Proteome of brain endothelial cells isolated from mice in a study of endothelial Nrf2 and systemic inflammation (1 to 279 of 3075)

Endothelial cells were isolated from mouse brains and their proteins measured. The mice were either endothelial-specific Nrf2 knockouts or controls, and some received a systemic inflammatory challenge with or without RTA-404. RTA-404 is a synthetic triterpenoid that activates Nrf2, a transcription factor that drives antioxidant and cytoprotective genes. This page pools all of these conditions.

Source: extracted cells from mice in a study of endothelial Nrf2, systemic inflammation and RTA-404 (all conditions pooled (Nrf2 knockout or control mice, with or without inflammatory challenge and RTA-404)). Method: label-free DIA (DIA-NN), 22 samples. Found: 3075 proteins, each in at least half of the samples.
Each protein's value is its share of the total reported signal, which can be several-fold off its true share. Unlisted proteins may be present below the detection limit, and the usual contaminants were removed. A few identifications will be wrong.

| Gene | Protein id | Protein | Share (%) | Seen in |
| --- | --- | --- | --- | --- |
| H4c1 | P62806 | Histone H4 | 14 | 22/22 |
| H2bc14 | P10854 | Histone H2B type 1-M | 9 | 22/22 |
| H3-3a | P84244 | Histone H3.3 | 6.2 | 22/22 |
| H1-5 | P43276 | Histone H1.5 | 4.7 | 22/22 |
| Actb | P60710 | Actin, cytoplasmic 1 | 3.3 | 22/22 |
| H2ax | P27661 | Histone H2AX | 3.2 | 22/22 |
| H1-0 | P10922 | Histone H1.0 | 2.2 | 22/22 |
| H1-2 | P15864 | Histone H1.2 | 1.9 | 22/22 |
| Vim | P20152 | Vimentin | 1 | 22/22 |
| H2ac21 | Q64522 | Histone H2A type 2-B | 0.64 | 22/22 |
| Matr3 | Q8K310 | Matrin-3 | 0.54 | 22/22 |
| Cavin1 | O54724 | Caveolae-associated protein 1 | 0.53 | 22/22 |
| Hnrnpa2b1 | O88569 | Heterogeneous nuclear ribonucleoproteins A2/B1 | 0.52 | 22/22 |
| Eef1a1 | P10126 | Elongation factor 1-alpha 1 | 0.46 | 22/22 |
| Ubb/Ubc/Rps27a/… | P0CG49 | Polyubiquitin-B | 0.43 | 22/22 |
| Cfl1 | P18760 | Cofilin-1 | 0.35 | 22/22 |
| Myh9 | Q8VDD5 | Myosin-9 | 0.35 | 22/22 |
| Tubb5 | P99024 | Tubulin beta-5 chain | 0.35 | 22/22 |
| Slc25a4 | P48962 | ADP/ATP translocase 1 | 0.35 | 22/22 |
| Abcb1a | P21447 | ATP-dependent translocase ABCB1 | 0.34 | 22/22 |
| H1-4 | P43274 | Histone H1.4 | 0.33 | 22/22 |
| Ywhaz | P63101 | 14-3-3 protein zeta/delta | 0.32 | 22/22 |
| Tuba4a | P68368 | Tubulin alpha-4A chain | 0.32 | 22/22 |
| Mdh2 | P08249 | Malate dehydrogenase, mitochondrial | 0.32 | 22/22 |
| Ywhah | P68510 | 14-3-3 protein eta | 0.32 | 22/22 |
| Gnb1 | P62874 | Guanine nucleotide-binding protein G(I)/G(S)/G(T) subunit beta-1 | 0.32 | 22/22 |
| Hspb1 | P14602 | Heat shock protein beta-1 | 0.31 | 22/22 |
| Cav1 | P49817 | Caveolin-1 | 0.29 | 22/22 |
| Lmnb2 | P21619 | Lamin-B2 | 0.28 | 22/22 |
| Msn | P26041 | Moesin | 0.27 | 22/22 |
| Hist1h2af | Q8CGP5 | Histone H2A type 1-F | 0.27 | 22/22 |
| Eno1 | P17182 | Alpha-enolase | 0.26 | 22/22 |
| Sptan1 | P16546 | Spectrin alpha chain, non-erythrocytic 1 | 0.26 | 22/22 |
| Lman1 | Q9D0F3 | Protein ERGIC-53 | 0.26 | 22/22 |
| Calr | P14211 | Calreticulin | 0.25 | 22/22 |
| Gapdh | P16858 | Glyceraldehyde-3-phosphate dehydrogenase | 0.25 | 22/22 |
| Hspa8 | P63017 | Heat shock cognate 71 kDa protein | 0.24 | 22/22 |
| Gnb4 | P29387 | Guanine nucleotide-binding protein subunit beta-4 | 0.23 | 22/22 |
| Hmgb1 | P63158 | High mobility group protein B1 | 0.23 | 22/22 |
| Slc2a1 | P17809 | Solute carrier family 2, facilitated glucose transporter member 1 | 0.23 | 22/22 |
| Sptbn1 | Q62261 | Spectrin beta chain, non-erythrocytic 1 | 0.22 | 22/22 |
| Krt18 | P05784 | Keratin, type I cytoskeletal 18 | 0.22 | 22/22 |
| Anxa5 | P48036 | Annexin A5 | 0.21 | 22/22 |
| Tpm4 | Q6IRU2 | Tropomyosin alpha-4 chain | 0.21 | 22/22 |
| Calm1/Calm2/Calm3 | P0DP26 | Calmodulin-1 | 0.21 | 22/22 |
| Lmna | P48678 | Prelamin-A/C | 0.2 | 22/22 |
| Hnrnpa3 | Q8BG05 | Heterogeneous nuclear ribonucleoprotein A3 | 0.19 | 22/22 |
| Tpm1 | E9Q448 | Tropomyosin 1, alpha | 0.19 | 22/22 |
| Hsp90ab1 | P11499 | Heat shock protein HSP 90-beta | 0.19 | 22/22 |
| Pdia3 | P27773 | Protein disulfide-isomerase A3 | 0.19 | 22/22 |
| Tf | Q921I1 | Serotransferrin | 0.19 | 22/22 |
| Ywhae | P62259 | 14-3-3 protein epsilon | 0.19 | 22/22 |
| Nup85 | Q8R480 | Nuclear pore complex protein Nup85 | 0.18 | 21/22 |
| Hspa5 | P20029 | Endoplasmic reticulum chaperone BiP | 0.17 | 22/22 |
| Flnb | Q80X90 | Filamin-B | 0.17 | 22/22 |
| Apoa1 | Q00623 | Apolipoprotein A-I | 0.17 | 22/22 |
| Anp32a | O35381 | Acidic leucine-rich nuclear phosphoprotein 32 family member A | 0.17 | 22/22 |
| Sod1 | P08228 | Superoxide dismutase [Cu-Zn] | 0.17 | 22/22 |
| Atp5a1 | D3Z6F5 | ATP synthase subunit alpha | 0.17 | 22/22 |
| Atp5pb | Q9CQQ7 | ATP synthase peripheral stalk subunit b, mitochondrial | 0.17 | 22/22 |
| Rab1a | Q5SW88 | RAB1A, member RAS oncogene family | 0.16 | 22/22 |
| Lmnb1 | P14733 | Lamin-B1 | 0.16 | 22/22 |
| Aco2 | Q99KI0 | Aconitate hydratase, mitochondrial | 0.16 | 22/22 |
| Vcl | Q64727 | Vinculin | 0.16 | 22/22 |
| Taldo1 | Q93092 | Transaldolase | 0.16 | 22/22 |
| Tpm3 | P21107 | Tropomyosin alpha-3 chain | 0.16 | 22/22 |
| Ephx1 | Q9D379 | Epoxide hydrolase 1 | 0.15 | 22/22 |
| Ktn1 | A0A087WP85 | Kinectin 1 | 0.15 | 22/22 |
| Acadl | A0A0R4J083 | Long-chain specific acyl-CoA dehydrogenase, mitochondrial | 0.15 | 22/22 |
| Anp32b | Q9EST5 | Acidic leucine-rich nuclear phosphoprotein 32 family member B | 0.15 | 22/22 |
| Alb | P07724 | Albumin | 0.15 | 22/22 |
| Tgm2 | P21981 | Protein-glutamine gamma-glutamyltransferase 2 | 0.15 | 22/22 |
| Hsd17b11 | Q9EQ06 | Estradiol 17-beta-dehydrogenase 11 | 0.14 | 22/22 |
| Gpd2 | Q64521 | Glycerol-3-phosphate dehydrogenase, mitochondrial | 0.14 | 22/22 |
| Txn | P10639 | Thioredoxin | 0.14 | 22/22 |
| Hspa12b | Q9CZJ2 | Heat shock 70 kDa protein 12B | 0.14 | 22/22 |
| Actn4 | P57780 | Alpha-actinin-4 | 0.14 | 22/22 |
| Tkt | P40142 | Transketolase | 0.14 | 22/22 |
| Hnrnpu | Q8VEK3 | Heterogeneous nuclear ribonucleoprotein U | 0.13 | 22/22 |
| Slc25a3 | Q8VEM8 | Solute carrier family 25 member 3 | 0.13 | 22/22 |
| Cdc42 | P60766 | Cell division control protein 42 homolog | 0.13 | 22/22 |
| Glud1 | P26443 | Glutamate dehydrogenase 1, mitochondrial | 0.13 | 22/22 |
| Hspa9 | P38647 | Stress-70 protein, mitochondrial | 0.13 | 22/22 |
| Atp5f1b | P56480 | ATP synthase F(1) complex catalytic subunit beta, mitochondrial | 0.12 | 22/22 |
| Tpi1 | P17751 | Triosephosphate isomerase | 0.12 | 22/22 |
| Eef2 | P58252 | Elongation factor 2 | 0.12 | 22/22 |
| Ahnak | E9Q616 | AHNAK nucleoprotein (desmoyokin) | 0.12 | 22/22 |
| P4hb | P09103 | Protein disulfide-isomerase | 0.12 | 22/22 |
| Hp | Q61646 | Haptoglobin | 0.12 | 22/22 |
| Cs | Q9CZU6 | Citrate synthase, mitochondrial | 0.12 | 22/22 |
| Immt | Q8CAQ8 | MICOS complex subunit Mic60 | 0.12 | 22/22 |
| Mgam | A0A571BF69 | Maltase-glucoamylase | 0.11 | 22/22 |
| Vdac2 | Q60930 | Non-selective voltage-gated ion channel VDAC2 | 0.11 | 22/22 |
| Pura | P42669 | Transcriptional activator protein Pur-alpha | 0.11 | 22/22 |
| Tagln2 | Q9WVA4 | Transgelin-2 | 0.11 | 22/22 |
| Gapdhs | Q64467 | Glyceraldehyde-3-phosphate dehydrogenase, testis-specific | 0.11 | 22/22 |
| Clic4 | Q9QYB1 | Chloride intracellular channel protein 4 | 0.11 | 22/22 |
| Serpinb6 | Q60854 | Serpin B6 | 0.11 | 22/22 |
| Hspd1 | P63038 | 60 kDa heat shock protein, mitochondrial | 0.11 | 22/22 |
| Gstm1 | P10649 | Glutathione S-transferase Mu 1 | 0.1 | 22/22 |
| Dnajc11 | Q5U458 | DnaJ homolog subfamily C member 11 | 0.1 | 22/22 |
| Rps23 | P62267 | Small ribosomal subunit protein uS12 | 0.1 | 22/22 |
| Cp | Q61147 | Ceruloplasmin | 0.1 | 22/22 |
| Bsg | P18572 | Basigin | 0.098 | 22/22 |
| Slc3a2 | P10852 | Amino acid transporter heavy chain SLC3A2 | 0.097 | 22/22 |
| Hnrnpk | P61979 | Heterogeneous nuclear ribonucleoprotein K | 0.095 | 22/22 |
| Rtn3 | Q9ES97 | Reticulon-3 | 0.095 | 22/22 |
| Tln1 | P26039 | Talin-1 | 0.095 | 22/22 |
| Rps18 | P62270 | Small ribosomal subunit protein uS13 | 0.095 | 22/22 |
| H2bc23 | Q8CBB6 | Histone H2B | 0.095 | 22/22 |
| Gsta4 | P24472 | Glutathione S-transferase A4 | 0.094 | 22/22 |
| Pkm | P52480 | Pyruvate kinase PKM | 0.093 | 22/22 |
| Hmgn2 | P09602 | Non-histone chromosomal protein HMG-17 | 0.092 | 22/22 |
| Cavin2 | Q63918 | Caveolae-associated protein 2 | 0.092 | 22/22 |
| Ckb | Q04447 | Creatine kinase B-type | 0.091 | 22/22 |
| Tuba1a/Tuba1c | P68369 | Tubulin alpha-1A chain | 0.089 | 22/22 |
| Hsp90b1 | P08113 | Endoplasmin | 0.089 | 22/22 |
| Prdx2 | Q61171 | Peroxiredoxin-2 | 0.089 | 22/22 |
| Bcap31 | Q61335 | B-cell receptor-associated protein 31 | 0.089 | 22/22 |
| Gnai2 | P08752 | Guanine nucleotide-binding protein G(i) subunit alpha-2 | 0.088 | 22/22 |
| Mecp2 | Q9Z2D6 | Methyl-CpG-binding protein 2 | 0.088 | 22/22 |
| Prdx1 | P35700 | Peroxiredoxin-1 | 0.088 | 22/22 |
| Aldoa | P05064 | Fructose-bisphosphate aldolase A | 0.088 | 22/22 |
| Ptbp1 | P17225 | Polypyrimidine tract-binding protein 1 | 0.087 | 22/22 |
| Entpd1 | P55772 | Ectonucleoside triphosphate diphosphohydrolase 1 | 0.086 | 22/22 |
| Hnrnph1 | O35737 | Heterogeneous nuclear ribonucleoprotein H | 0.086 | 22/22 |
| Rpl35a | O55142 | Large ribosomal subunit protein eL33 | 0.085 | 22/22 |
| Septin7 | O55131 | Septin-7 | 0.085 | 22/22 |
| Chlsn | Q9CXL3 | Cholesin | 0.084 | 22/22 |
| Atp1a1 | Q8VDN2 | Sodium/potassium-transporting ATPase subunit alpha-1 | 0.084 | 22/22 |
| Rps19 | Q9CZX8 | Small ribosomal subunit protein eS19 | 0.083 | 22/22 |
| Map4 | P27546 | Microtubule-associated protein 4 | 0.083 | 22/22 |
| Atp5f1c | Q91VR2 | ATP synthase F(1) complex subunit gamma, mitochondrial | 0.081 | 22/22 |
| Eif5a | P63242 | Eukaryotic translation initiation factor 5A-1 | 0.081 | 22/22 |
| Dpysl2 | O08553 | Dihydropyrimidinase-related protein 2 | 0.081 | 22/22 |
| Hnrnpd | Q60668 | Heterogeneous nuclear ribonucleoprotein D0 | 0.081 | 22/22 |
| Ctsd | P18242 | Cathepsin D | 0.08 | 22/22 |
| Krt8 | P11679 | Keratin, type II cytoskeletal 8 | 0.08 | 22/22 |
| Arhgdia | Q99PT1 | Rho GDP-dissociation inhibitor 1 | 0.079 | 22/22 |
| Canx | P35564 | Calnexin | 0.079 | 22/22 |
| Rab1b | Q9D1G1 | Ras-related protein Rab-1B | 0.078 | 22/22 |
| Hadha | Q8BMS1 | Trifunctional enzyme subunit alpha, mitochondrial | 0.078 | 22/22 |
| Hnrnpm | Q9D0E1 | Heterogeneous nuclear ribonucleoprotein M | 0.077 | 22/22 |
| Vamp3 | P63024 | Vesicle-associated membrane protein 3 | 0.077 | 22/22 |
| Uqcrc2 | Q9DB77 | Cytochrome b-c1 complex subunit 2, mitochondrial | 0.076 | 22/22 |
| Sfpq | Q8VIJ6 | Splicing factor, proline- and glutamine-rich | 0.076 | 22/22 |
| Ca2 | P00920 | Carbonic anhydrase 2 | 0.076 | 22/22 |
| Sh3bgrl3 | Q91VW3 | SH3 domain-binding glutamic acid-rich-like protein 3 | 0.075 | 22/22 |
| Eef1b | O70251 | Elongation factor 1-beta | 0.075 | 22/22 |
| Ran | P62827 | GTP-binding nuclear protein Ran | 0.075 | 22/22 |
| Reep5 | G3X8R0 | Receptor accessory protein 5 | 0.074 | 22/22 |
| Anxa2 | P07356 | Annexin A2 | 0.073 | 22/22 |
| Pdia4 | P08003 | Protein disulfide-isomerase A4 | 0.073 | 22/22 |
| Rab11b | P46638 | Ras-related protein Rab-11B | 0.073 | 22/22 |
| Pgk1 | P09411 | Phosphoglycerate kinase 1 | 0.072 | 22/22 |
| Pnp | P23492 | Purine nucleoside phosphorylase | 0.072 | 22/22 |
| Vcp | Q01853 | Transitional endoplasmic reticulum ATPase | 0.071 | 22/22 |
| Actn1 | Q7TPR4 | Alpha-actinin-1 | 0.071 | 22/22 |
| Rdx | P26043 | Radixin | 0.071 | 22/22 |
| Ralb | Q9JIW9 | Ras-related protein Ral-B | 0.07 | 22/22 |
| Capzb | P47757 | F-actin-capping protein subunit beta | 0.07 | 22/22 |
| Crip2 | Q9DCT8 | Cysteine-rich protein 2 | 0.069 | 22/22 |
| Npm1 | Q61937 | Nucleophosmin | 0.068 | 22/22 |
| Tjp1 | B9EHJ3 | Tight junction protein 1 | 0.068 | 22/22 |
| Uqcrfs1 | Q9CR68 | Cytochrome b-c1 complex subunit Rieske, mitochondrial | 0.068 | 22/22 |
| Uqcrc1 | Q9CZ13 | Cytochrome b-c1 complex subunit 1, mitochondrial | 0.068 | 22/22 |
| Arpc4 | P59999 | Actin-related protein 2/3 complex subunit 4 | 0.066 | 22/22 |
| Hnrnpa1 | P49312 | Heterogeneous nuclear ribonucleoprotein A1 | 0.066 | 22/22 |
| Rps4x | P62702 | Small ribosomal subunit protein eS4 | 0.065 | 22/22 |
| Cltc | Q68FD5 | Clathrin heavy chain 1 | 0.065 | 22/22 |
| Xdh | Q00519 | Xanthine dehydrogenase/oxidase | 0.064 | 22/22 |
| Rab14 | Q91V41 | Ras-related protein Rab-14 | 0.064 | 22/22 |
| Plec | Q9QXS1 | Plectin | 0.064 | 22/22 |
| Lbr | Q3U9G9 | Delta(14)-sterol reductase LBR | 0.064 | 22/22 |
| Cltb | Q6IRU5 | Clathrin light chain B | 0.063 | 22/22 |
| Pgam1 | Q9DBJ1 | Phosphoglycerate mutase 1 | 0.063 | 22/22 |
| Igtp | Q9DCE9 | Immunity-related GTPase family M protein 3 | 0.062 | 22/22 |
| Hnrnpl | G5E924 | Heterogeneous nuclear ribonucleoprotein L | 0.062 | 22/22 |
| Rap1b | Q99JI6 | Ras-related protein Rap-1b | 0.062 | 22/22 |
| Rpl30 | P62889 | Large ribosomal subunit protein eL30 | 0.062 | 22/22 |
| Lasp1 | Q61792 | LIM and SH3 domain protein 1 | 0.061 | 22/22 |
| Rps3a | P97351 | Small ribosomal subunit protein eS1 | 0.061 | 22/22 |
| Ncl | P09405 | Nucleolin | 0.06 | 22/22 |
| Pcbp2 | Q61990 | Poly(rC)-binding protein 2 | 0.06 | 22/22 |
| Ywhab | Q9CQV8 | 14-3-3 protein beta/alpha | 0.059 | 22/22 |
| Esyt1 | Q3U7R1 | Extended synaptotagmin-1 | 0.059 | 22/22 |
| Akr1a1 | Q9JII6 | Aldo-keto reductase family 1 member A1 | 0.059 | 22/22 |
| Mdh1 | P14152 | Malate dehydrogenase, cytoplasmic | 0.058 | 22/22 |
| Capg | Q99LB4 | capping protein (Actin filament), Gelsolin-like | 0.058 | 22/22 |
| Myl6 | Q60605 | Myosin light polypeptide 6 | 0.057 | 22/22 |
| Maoa | Q64133 | Amine oxidase [flavin-containing] A | 0.057 | 22/22 |
| Alpl | P09242 | Alkaline phosphatase, tissue-nonspecific isozyme | 0.057 | 22/22 |
| Purb | O35295 | Transcriptional regulator protein Pur-beta | 0.056 | 22/22 |
| B2m | P01887 | Beta-2-microglobulin | 0.056 | 22/22 |
| Pfn1 | P62962 | Profilin-1 | 0.056 | 22/22 |
| Slc9a3r2 | A0A0R4IZX2 | Na(+)/H(+) exchange regulatory cofactor NHE-RF | 0.056 | 22/22 |
| Tmpo | Q61029 | Lamina-associated polypeptide 2, isoforms beta/delta/epsilon/gamma | 0.056 | 22/22 |
| Itga1 | Q3V3R4 | Integrin alpha-1 | 0.056 | 22/22 |
| Rplp0 | P14869 | Large ribosomal subunit protein uL10 | 0.055 | 22/22 |
| Gatd3 | Q9D172 | Glutamine amidotransferase-like class 1 domain-containing protein 3, mitochondrial | 0.055 | 22/22 |
| Hnrnpf | Q9Z2X1 | Heterogeneous nuclear ribonucleoprotein F | 0.055 | 22/22 |
| Calu | O35887 | Calumenin | 0.055 | 22/22 |
| Bcam | Q9R069 | Basal cell adhesion molecule | 0.055 | 22/22 |
| Flna | Q8BTM8 | Filamin-A | 0.054 | 22/22 |
| Pls3 | Q99K51 | Plastin-3 | 0.054 | 22/22 |
| Cox5b | P19536 | Cytochrome c oxidase subunit 5B, mitochondrial | 0.054 | 22/22 |
| Macroh2a1 | Q9QZQ8 | Core histone macro-H2A.1 | 0.054 | 22/22 |
| Ctnna1 | P26231 | Catenin alpha-1 | 0.054 | 22/22 |
| Ywhag | P61982 | 14-3-3 protein gamma | 0.054 | 22/22 |
| Anxa7 | Q07076 | Annexin A7 | 0.053 | 22/22 |
| S100a10 | P08207 | Protein S100-A10 | 0.053 | 22/22 |
| Rbmx | Q9WV02 | RNA-binding motif protein, X chromosome | 0.053 | 22/22 |
| Got2 | P05202 | Aspartate aminotransferase, mitochondrial | 0.053 | 22/22 |
| Rpl8 | P62918 | Large ribosomal subunit protein uL2 | 0.053 | 22/22 |
| Dld | O08749 | Dihydrolipoyl dehydrogenase, mitochondrial | 0.053 | 22/22 |
| Gna11 | P21278 | Guanine nucleotide-binding protein subunit alpha-11 | 0.052 | 22/22 |
| Gbp2 | Q9Z0E6 | Guanylate-binding protein 2 | 0.052 | 22/22 |
| Aldh2 | P47738 | Aldehyde dehydrogenase, mitochondrial | 0.052 | 22/22 |
| Tpd52 | Q62393 | Tumor protein D52 | 0.052 | 22/22 |
| Abat | P61922 | 4-aminobutyrate aminotransferase, mitochondrial | 0.052 | 22/22 |
| Hadh | Q61425 | Hydroxyacyl-coenzyme A dehydrogenase, mitochondrial | 0.051 | 22/22 |
| Pakap | O54931 | PALM2-AKAP2 fusion protein | 0.051 | 22/22 |
| Rps3 | P62908 | Small ribosomal subunit protein uS3 | 0.051 | 22/22 |
| Gpi | P06745 | Glucose-6-phosphate isomerase | 0.05 | 22/22 |
| Arpc1b | Q9WV32 | Actin-related protein 2/3 complex subunit 1B | 0.05 | 22/22 |
| Rps25 | P62852 | Small ribosomal subunit protein eS25 | 0.05 | 22/22 |
| Nucks1 | Q80XU3 | Nuclear ubiquitous casein and cyclin-dependent kinase substrate 1 | 0.05 | 22/22 |
| Rpl17 | Q9CPR4 | Large ribosomal subunit protein uL22 | 0.049 | 22/22 |
| Pdxk | Q8K183 | Pyridoxal kinase | 0.049 | 22/22 |
| Itgb1 | P09055 | Integrin beta-1 | 0.049 | 22/22 |
| Tardbp | Q921F2 | TAR DNA-binding protein 43 | 0.049 | 22/22 |
| Tmod3 | Q9JHJ0 | Tropomodulin-3 | 0.049 | 22/22 |
| Tmem109 | Q3UBX0 | Voltage-gated monoatomic cation channel TMEM109 | 0.049 | 22/22 |
| Bnip1 | Q6QD59 | Vesicle transport protein SEC20 | 0.048 | 20/22 |
| Jcad | Q5DTX6 | Junctional cadherin 5-associated protein | 0.048 | 22/22 |
| Idh3a | Q9D6R2 | Isocitrate dehydrogenase [NAD] subunit alpha, mitochondrial | 0.048 | 22/22 |
| Rps5 | P97461 | Small ribosomal subunit protein uS7 | 0.048 | 22/22 |
| Hmgb2 | P30681 | High mobility group protein B2 | 0.048 | 22/22 |
| H2-D1 | P01899 | H-2 class I histocompatibility antigen, D-B alpha chain | 0.047 | 22/22 |
| Hk1 | P17710 | Hexokinase-1 | 0.047 | 22/22 |
| Acaa2 | Q8BWT1 | 3-ketoacyl-CoA thiolase, mitochondrial | 0.047 | 22/22 |
| Stx12 | Q9ER00 | Syntaxin-12 | 0.047 | 22/22 |
| Actr1a | P61164 | Alpha-centractin | 0.047 | 22/22 |
| Atp2a2 | O55143 | Sarcoplasmic/endoplasmic reticulum calcium ATPase 2 | 0.047 | 22/22 |
| Hadhb | Q99JY0 | Trifunctional enzyme subunit beta, mitochondrial | 0.047 | 22/22 |
| Cap1 | P40124 | Adenylyl cyclase-associated protein 1 | 0.046 | 22/22 |
| Atp5f1d | Q9D3D9 | ATP synthase F(1) complex subunit delta, mitochondrial | 0.046 | 22/22 |
| Snrpg | P62309 | Small nuclear ribonucleoprotein G | 0.046 | 20/22 |
| Etfb | Q9DCW4 | Electron transfer flavoprotein subunit beta | 0.045 | 22/22 |
| Hsp90aa1 | P07901 | Heat shock protein HSP 90-alpha | 0.045 | 22/22 |
| Ogdh | Q60597 | 2-oxoglutarate dehydrogenase complex component E1 | 0.045 | 22/22 |
| Trim28 | Q62318 | Transcription intermediary factor 1-beta | 0.044 | 22/22 |
| Rpn1 | Q91YQ5 | Dolichyl-diphosphooligosaccharide--protein glycosyltransferase subunit 1 | 0.044 | 22/22 |
| Lta4h | P24527 | Leukotriene A-4 hydrolase | 0.043 | 22/22 |
| Dlst | Q9D2G2 | Dihydrolipoyllysine-residue succinyltransferase component of 2-oxoglutarate dehydrogenase complex, mitochondrial | 0.043 | 22/22 |
| Rpl5 | P47962 | Large ribosomal subunit protein uL18 | 0.042 | 22/22 |
| H2az1/H2az2 | P0C0S6 | Histone H2A.Z | 0.042 | 22/22 |
| Rab2a | P53994 | Ras-related protein Rab-2A | 0.042 | 22/22 |
| Abcd3 | P55096 | ATP-binding cassette sub-family D member 3 | 0.042 | 22/22 |
| Slc25a24 | Q8BMD8 | Mitochondrial adenyl nucleotide antiporter SLC25A24 | 0.042 | 22/22 |
| Cds2 | Q99L43 | Phosphatidate cytidylyltransferase 2 | 0.042 | 22/22 |
| Psmb8 | P28063 | Proteasome subunit beta type-8 | 0.042 | 22/22 |
| Tfrc | Q62351 | Transferrin receptor protein 1 | 0.041 | 22/22 |
| Gja1 | P23242 | Gap junction alpha-1 protein | 0.041 | 22/22 |
| Ap2a1 | P17426 | AP-2 complex subunit alpha-1 | 0.041 | 22/22 |
| Rpl23 | P62830 | Large ribosomal subunit protein uL14 | 0.041 | 22/22 |
| Actr3 | Q99JY9 | Actin-related protein 3 | 0.041 | 22/22 |
| Gdi2 | Q61598 | Rab GDP dissociation inhibitor beta | 0.04 | 22/22 |
| Fermt2 | Q8CIB5 | Fermitin family homolog 2 | 0.04 | 22/22 |
| Rpl21 | O09167 | Large ribosomal subunit protein eL21 | 0.04 | 22/22 |
| Hmga1 | P17095 | High mobility group protein HMG-I/HMG-Y | 0.04 | 22/22 |
| Rac1 | P63001 | Ras-related C3 botulinum toxin substrate 1 | 0.04 | 22/22 |
| Rpl28 | P41105 | Large ribosomal subunit protein eL28 | 0.04 | 22/22 |
| Fh | P97807 | Fumarate hydratase, mitochondrial | 0.04 | 22/22 |
| Ddx21 | Q9JIK5 | Nucleolar RNA helicase 2 | 0.04 | 22/22 |
| Mtco2 | P00405 | Cytochrome c oxidase subunit 2 | 0.04 | 22/22 |
| Hsd17b4 | P51660 | Peroxisomal multifunctional enzyme type 2 | 0.04 | 22/22 |
| Rps14 | P62264 | Small ribosomal subunit protein uS11 | 0.04 | 22/22 |
| Isyna1 | Q9JHU9 | Inositol-3-phosphate synthase 1 | 0.039 | 22/22 |

Histones and other nuclear proteins top the list, and blood–brain barrier endothelial markers are prominent: the efflux pump Abcb1a (P-glycoprotein), the glucose transporter Slc2a1 (GLUT1), and the caveolar proteins Cav1 and Cavin1.